## APZ42_017263 (Programmed cell death protein 4), Daphnia magna

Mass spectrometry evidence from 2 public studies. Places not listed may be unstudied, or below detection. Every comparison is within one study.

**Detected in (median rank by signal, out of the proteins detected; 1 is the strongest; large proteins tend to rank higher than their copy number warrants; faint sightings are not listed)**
• whole body  #710 of 4400 (1 study)
• whole organism  #670 of 2300 (1 study)
• gut  #1100 of 5000 (1 study)